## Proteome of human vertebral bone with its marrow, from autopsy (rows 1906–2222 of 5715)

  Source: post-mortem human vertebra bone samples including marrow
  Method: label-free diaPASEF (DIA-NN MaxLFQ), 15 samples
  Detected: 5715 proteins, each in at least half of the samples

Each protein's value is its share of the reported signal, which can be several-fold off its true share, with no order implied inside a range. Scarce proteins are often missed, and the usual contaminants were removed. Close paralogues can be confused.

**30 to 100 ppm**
  AASDHPPT L-aminoadipate-semialdehyde dehydrogenase-phosphopantetheinyl transferase
  ACAD9 Complex I assembly factor ACAD9, mitochondrial
  ACAP2 Arf-GAP with coiled-coil, ANK repeat and PH domain-containing protein 2
  ACAT2 Acetyl-CoA acetyltransferase, cytosolic
  ACOT13 Acyl-coenzyme A thioesterase 13
  ACTA1 Actin, alpha skeletal muscle
  ADAM10 Disintegrin and metalloproteinase domain-containing protein 10
  ADISSP Adipose-secreted signaling protein
  AGL Glycogen debranching enzyme
  AIMP1 Aminoacyl tRNA synthase complex-interacting multifunctional protein 1
  AIMP2 Aminoacyl tRNA synthase complex-interacting multifunctional protein 2
  ALDH16A1 Aldehyde dehydrogenase family 16 member A1
  ALDH18A1 Delta-1-pyrroline-5-carboxylate synthase
  ALG5 Dolichyl-phosphate beta-glucosyltransferase
  ALOX5 Polyunsaturated fatty acid 5-lipoxygenase
  ANO10 Anoctamin-10
  APBB1IP Amyloid beta A4 precursor protein-binding family B member 1-interacting protein
  APOBR Apolipoprotein B receptor
  APPL1 DCC-interacting protein 13-alpha
  ARHGAP9 Rho GTPase-activating protein 9
  ARSA Arylsulfatase A
  ASL Argininosuccinate lyase
  ATF1 Cyclic AMP-dependent transcription factor ATF-1
  ATG7 Ubiquitin-like modifier-activating enzyme ATG7
  ATOX1 Copper transport protein ATOX1
  ATP6V1F V-type proton ATPase subunit F
  ATP8A1 Phospholipid-transporting ATPase IA
  BASP1 Brain acid soluble protein 1
  BCR Breakpoint cluster region protein
  BIN2 Bridging integrator 2
  BTF3L4 Transcription factor BTF3 homolog 4
  C11orf54 Ester hydrolase C11orf54
  CA4 Carbonic anhydrase 4
  CARS1 Cysteine--tRNA ligase, cytoplasmic
  CASP1 Caspase-1
  CAVIN2 Caveolae-associated protein 2
  CBR3 Carbonyl reductase [NADPH] 3
  CCDC22 Coiled-coil domain-containing protein 22
  CCDC47 PAT complex subunit CCDC47
  CCDC88B Coiled-coil domain-containing protein 88B
  CD209 CD209 antigen
  CD44 CD44 antigen
  CDV3 Protein CDV3 homolog
  CEACAM1 Cell adhesion molecule CEACAM1
  CHID1 Chitinase domain-containing protein 1
  CHMP3 Charged multivesicular body protein 3
  CHMP4A Charged multivesicular body protein 4a
  CIT Citron Rho-interacting kinase
  CLEC3B Tetranectin
  CMA1 Chymase
  CMAS N-acylneuraminate cytidylyltransferase
  CNOT1 CCR4-NOT transcription complex subunit 1
  CNRIP1 CB1 cannabinoid receptor-interacting protein 1
  COMMD2 COMM domain-containing protein 2
  COMMD5 COMM domain-containing protein 5
  COMMD9 COMM domain-containing protein 9
  COPS3 COP9 signalosome complex subunit 3
  COPZ1 Coatomer subunit zeta-1
  COX7C Cytochrome c oxidase subunit 7C, mitochondrial
  CPN2 Carboxypeptidase N subunit 2
  CPNE2 Copine-2
  CPT2 Carnitine O-palmitoyltransferase 2, mitochondrial
  CSPG4 Chondroitin sulfate proteoglycan 4
  CTBP1 C-terminal-binding protein 1
  CTNNBL1 Beta-catenin-like protein 1
  CTPS1 CTP synthase 1
  CYBC1 Cytochrome b-245 chaperone 1
  CYFIP2 Cytoplasmic FMR1-interacting protein 2
  CYGB Cytoglobin
  CYSTM1 Cysteine-rich and transmembrane domain-containing protein 1
  DAZAP1 DAZ-associated protein 1
  DBNL Drebrin-like protein
  DCTPP1 dCTP pyrophosphatase 1
  DENR Density-regulated protein
  DIABLO Diablo IAP-binding mitochondrial protein
  DNAJC5 DnaJ homolog subfamily C member 5
  DPYD Dihydropyrimidine dehydrogenase [NADP(+)]
  DZIP3 E3 ubiquitin-protein ligase DZIP3
  EEF1E1 Eukaryotic translation elongation factor 1 epsilon-1
  EFR3A Protein EFR3 homolog A
  EHD4 EH domain-containing protein 4
  EIF3M Eukaryotic translation initiation factor 3 subunit M
  ELAC2 Zinc phosphodiesterase ELAC protein 2
  ELMO1 Engulfment and cell motility protein 1
  EML4 Echinoderm microtubule-associated protein-like 4
  EP300/CREBBP Histone acetyltransferase p300
  EPB41L2 Band 4.1-like protein 2
  EPB41L3 Band 4.1-like protein 3
  EPDR1 Mammalian ependymin-related protein 1
  EPPK1/PLEC Epiplakin
  EXOC5 Exocyst complex component 5
  FAF1 FAS-associated factor 1
  FAM120A Constitutive coactivator of PPAR-gamma-like protein 1
  FGD3 FYVE, RhoGEF and PH domain-containing protein 3
  FHL1 Four and a half LIM domains protein 1
  FKBP15 FK506-binding protein 15
  FKBP5 Peptidyl-prolyl cis-trans isomerase FKBP5
  FMOD Fibromodulin
  FNBP1 Formin-binding protein 1
  FNTA Protein farnesyltransferase/geranylgeranyltransferase type-1 subunit alpha
  GALNS N-acetylgalactosamine-6-sulfatase
  GAPVD1 GTPase-activating protein and VPS9 domain-containing protein 1
  GBF1 Golgi-specific brefeldin A-resistance guanine nucleotide exchange factor 1
  GBP1 Guanylate-binding protein 1
  GDI1 Rab GDP dissociation inhibitor alpha
  GGA3 ADP-ribosylation factor-binding protein GGA3
  GIMAP1 GTPase IMAP family member 1
  GLE1 mRNA export factor GLE1
  GLS Glutaminase kidney isoform, mitochondrial
  GLUL Glutamine synthetase
  GMFB Glia maturation factor beta
  GMPR2 GMP reductase 2
  GSTM3 Glutathione S-transferase Mu 3
  GTF2A1 Transcription initiation factor IIA subunit 1
  HARS2 Histidine--tRNA ligase, mitochondrial
  HCFC1 Host cell factor 1
  HIBADH 3-hydroxyisobutyrate dehydrogenase, mitochondrial
  HIBCH 3-hydroxyisobutyryl-CoA hydrolase, mitochondrial
  HK2 Hexokinase-2
  HTRA1 Serine protease HTRA1
  HYI Putative hydroxypyruvate isomerase
  IARS2 Isoleucine--tRNA ligase, mitochondrial
  IDE Insulin-degrading enzyme
  IDI1 Isopentenyl-diphosphate Delta-isomerase 1
  IGHV1-2 Immunoglobulin heavy variable 1-2
  IGHV2-70D Immunoglobulin heavy variable 2-70D
  IGKV4-1 Immunoglobulin kappa variable 4-1
  IGLV9-49 Immunoglobulin lambda variable 9-49
  ILVBL 2-hydroxyacyl-CoA lyase 2
  INF2 Inverted formin-2
  IPO7 Importin-7
  ISOC1 Isochorismatase domain-containing protein 1
  ITGA6 Integrin alpha-6
  KIF2A Kinesin-like protein KIF2A
  LCMT1 Leucine carboxyl methyltransferase 1
  LDAH Lipid droplet-associated hydrolase
  LDHAL6B L-lactate dehydrogenase A-like 6B
  LIG3 DNA ligase 3
  LONP1 Lon protease homolog, mitochondrial
  LRRK2 Leucine-rich repeat serine/threonine-protein kinase 2
  LSM1 U6 snRNA-associated Sm-like protein LSm1
  LTC4S Leukotriene C4 synthase
  LUC7L/LUC7L2 Putative RNA-binding protein Luc7-like 1
  LYN Tyrosine-protein kinase Lyn
  LYPLA1 Acyl-protein thioesterase 1
  MAOA Amine oxidase [flavin-containing] A
  MAP3K3 Mitogen-activated protein kinase kinase kinase 3
  MAPK3 Mitogen-activated protein kinase 3
  MAPRE2 Microtubule-associated protein RP/EB family member 2
  MARK3 MAP/microtubule affinity-regulating kinase 3
  MARS1 Methionine--tRNA ligase, cytoplasmic
  MBNL1 Muscleblind-like protein 1
  MCCC2 Methylcrotonoyl-CoA carboxylase beta chain, mitochondrial
  MGLL Monoglyceride lipase
  MIB1 E3 ubiquitin-protein ligase MIB1
  MRC1 Macrophage mannose receptor 1
  MRPL17 Large ribosomal subunit protein bL17m
  MRPL43 Large ribosomal subunit protein mL43
  MRTO4 mRNA turnover protein 4 homolog
  MSH6 DNA mismatch repair protein Msh6
  MTAP S-methyl-5'-thioadenosine phosphorylase
  MTG1 Mitochondrial ribosome-associated GTPase 1
  MYADM Myeloid-associated differentiation marker
  MYH2 Myosin-2
  MYH7/MYH6 Myosin-7
  MYO9B Unconventional myosin-IXb
  NAA15 N-alpha-acetyltransferase 15, NatA auxiliary subunit
  NADK NAD kinase
  NADSYN1 Glutamine-dependent NAD(+) synthetase
  NCAPD2 Condensin complex subunit 1
  NCAPH Condensin complex subunit 2
  NDUFA4 Cytochrome c oxidase subunit NDUFA4
  NDUFB3 NADH dehydrogenase [ubiquinone] 1 beta subcomplex subunit 3
  NDUFS5 NADH dehydrogenase [ubiquinone] iron-sulfur protein 5
  NEDD4L E3 ubiquitin-protein ligase NEDD4-like
  NFYC Nuclear transcription factor Y subunit gamma
  NIBAN1 Protein Niban 1
  NLRC5 Protein NLRC5
  NMT1 Glycylpeptide N-tetradecanoyltransferase 1
  NOL9 Polynucleotide 5'-hydroxyl-kinase NOL9
  NOP2 28S rRNA (cytosine(4447)-C(5))-methyltransferase
  NRF1 Nuclear respiratory factor 1
  NT5E 5'-nucleotidase
  NUCB1 Nucleobindin-1
  NUCKS1 Nuclear ubiquitous casein and cyclin-dependent kinase substrate 1
  NUDT16 U8 snoRNA-decapping enzyme
  NUP155 Nuclear pore complex protein Nup155
  OAS3 2'-5'-oligoadenylate synthase 3
  OCIAD1 OCIA domain-containing protein 1
  OGA Protein O-GlcNAcase
  OGT UDP-N-acetylglucosamine--peptide N-acetylglucosaminyltransferase 110 kDa subunit
  OPA1 Dynamin-like GTPase OPA1, mitochondrial
  PACSIN2 Protein kinase C and casein kinase substrate in neurons protein 2
  PAK2 Serine/threonine-protein kinase PAK 2
  PBDC1 Protein PBDC1
  PCYT1A Choline-phosphate cytidylyltransferase A
  PDLIM5 PDZ and LIM domain protein 5
  PDXDC1 Pyridoxal-dependent decarboxylase domain-containing protein 1
  PGP Glycerol-3-phosphate phosphatase
  PIGT GPI-anchor transamidase component PIGT
  PIK3AP1 Phosphoinositide 3-kinase adapter protein 1
  PIK3CD Phosphatidylinositol 4,5-bisphosphate 3-kinase catalytic subunit delta isoform
  PIK3R1 Phosphatidylinositol 3-kinase regulatory subunit alpha
  PIKFYVE 1-phosphatidylinositol 3-phosphate 5-kinase
  PLIN1 Perilipin-1
  PLOD3 Multifunctional procollagen lysine hydroxylase and glycosyltransferase LH3
  PLSCR1 Phospholipid scramblase 1
  POLD1 DNA polymerase delta catalytic subunit
  POLR2B DNA-directed RNA polymerase II subunit RPB2
  POLR2C DNA-directed RNA polymerase II subunit RPB3
  PPAT Amidophosphoribosyltransferase
  PPIL1 Peptidyl-prolyl cis-trans isomerase-like 1
  PPL Periplakin
  PPOX Protoporphyrinogen oxidase
  PPP1CB Serine/threonine-protein phosphatase PP1-beta catalytic subunit
  PPP1R21 Protein phosphatase 1 regulatory subunit 21
  PPP2CA Serine/threonine-protein phosphatase 2A catalytic subunit alpha isoform
  PPP6R1 Serine/threonine-protein phosphatase 6 regulatory subunit 1
  PRDM2 PR domain zinc finger protein 2
  PRKCB Protein kinase C beta type
  PRPSAP2 Phosphoribosyl pyrophosphate synthase-associated protein 2
  PSIP1 PC4 and SFRS1-interacting protein
  PTTG1IP Pituitary tumor-transforming gene 1 protein-interacting protein
  PYGM Glycogen phosphorylase, muscle form
  QPRT Nicotinate-nucleotide pyrophosphorylase [carboxylating]
  RAB27B Ras-related protein Rab-27B
  RAB8A Ras-related protein Rab-8A
  RANBP9 Ran-binding protein 9
  RASAL3 RAS protein activator like-3
  RBM12 RNA-binding protein 12
  RBM4 RNA-binding protein 4
  RECQL ATP-dependent DNA helicase Q1
  RELA Transcription factor p65
  RHOT2 Mitochondrial Rho GTPase 2
  RIC8A Chaperone Ric-8A
  RNF123 E3 ubiquitin-protein ligase RNF123
  RNF130 E3 ubiquitin-protein ligase RNF130
  RNPS1 RNA-binding protein with serine-rich domain 1
  RPS15 Small ribosomal subunit protein uS19
  RPS27L Ribosomal protein eS27-like
  RRM1 Ribonucleoside-diphosphate reductase large subunit
  RTN4 Reticulon-4
  RUFY1 RUN and FYVE domain-containing protein 1
  S100A10 Protein S100-A10
  SAA4 Serum amyloid A-4 protein
  SACM1L Phosphatidylinositol-3-phosphatase SAC1
  SARNP SAP domain-containing ribonucleoprotein
  SCO1 Protein SCO1 homolog, mitochondrial
  SEC23IP SEC23-interacting protein
  SEPHS1 Selenide, water dikinase 1
  SERPINA4 Kallistatin
  SERPINA5 Plasma serine protease inhibitor
  SERPINA6 Corticosteroid-binding globulin
  SERPINB9 Serpin B9
  SF3B2 Splicing factor 3B subunit 2
  SGSH N-sulphoglucosamine sulphohydrolase
  SHMT1 Serine hydroxymethyltransferase, cytosolic
  SKAP2 Src kinase-associated phosphoprotein 2
  SLC25A1 Tricarboxylate transport protein, mitochondrial
  SLC25A11 Mitochondrial 2-oxoglutarate/malate carrier protein
  SLC2A3 Solute carrier family 2, facilitated glucose transporter member 3
  SLK STE20-like serine/threonine-protein kinase
  SMARCA2/SMARCA4 SWI/SNF-related matrix-associated actin-dependent regulator of chromatin subfamily A member 2
  SMARCD2 SWI/SNF-related matrix-associated actin-dependent regulator of chromatin subfamily D member 2
  SNRNP40 U5 small nuclear ribonucleoprotein 40 kDa protein
  SNRPB2 U2 small nuclear ribonucleoprotein B''
  SNX12 Sorting nexin-12
  SNX27 Sorting nexin-27
  SPARC SPARC
  SPART Spartin
  SRM Spermidine synthase
  SRP72 Signal recognition particle subunit SRP72
  SRSF10 Serine/arginine-rich splicing factor 10
  SRSF11 Serine/arginine-rich splicing factor 11
  SRSF4 Serine/arginine-rich splicing factor 4
  STAG2 Cohesin subunit SA-2
  STAT5B Signal transducer and activator of transcription 5B
  STAT6 Signal transducer and activator of transcription 6
  STIM1 Stromal interaction molecule 1
  STK25/STK26/STK24 Serine/threonine-protein kinase 25
  STRBP Spermatid perinuclear RNA-binding protein
  STRN4 Striatin-4
  SUGT1 Protein SGT1 homolog
  SUMF2 Inactive C-alpha-formylglycine-generating enzyme 2
  TCERG1 Transcription elongation regulator 1
  TERF2IP Telomeric repeat-binding factor 2-interacting protein 1
  THEMIS2 Protein THEMIS2
  THY1 Thy-1 membrane glycoprotein
  TIAL1 Nucleolysin TIAR
  TKFC Triokinase/FMN cyclase
  TLN2 Talin-2
  TM9SF3 Transmembrane 9 superfamily member 3
  TMED7 Transmembrane emp24 domain-containing protein 7
  TMOD3 Tropomodulin-3
  TMPO Lamina-associated polypeptide 2, isoform alpha
  TMT1A Thiol S-methyltransferase TMT1A
  TNS2 Tensin-2
  TOMM40 Mitochondrial import receptor subunit TOM40 homolog
  TP53I3 Quinone oxidoreductase PIG3
  TRAPPC8 Trafficking protein particle complex subunit 8
  TRIM21 E3 ubiquitin-protein ligase TRIM21
  TRIM25 E3 ubiquitin/ISG15 ligase TRIM25
  TSG101 Tumor susceptibility gene 101 protein
  TTC1 Tetratricopeptide repeat protein 1
  TUBB1 Tubulin beta-1 chain
  TWF1 Twinfilin-1
  UBE2K Ubiquitin-conjugating enzyme E2 K
  UBXN1 UBX domain-containing protein 1
  UGGT2/UGGT1 UDP-glucose:glycoprotein glucosyltransferase 2
  UMPS Uridine 5'-monophosphate synthase
  UPF1 Regulator of nonsense transcripts 1
  VAPB Vesicle-associated membrane protein-associated protein B/C
  VCAM1 Vascular cell adhesion protein 1
  VPS25 Vacuolar protein-sorting-associated protein 25
  VPS4B Vacuolar protein sorting-associated protein 4B
  WDR76 WD repeat-containing protein 76
  WDR77 Methylosome protein WDR77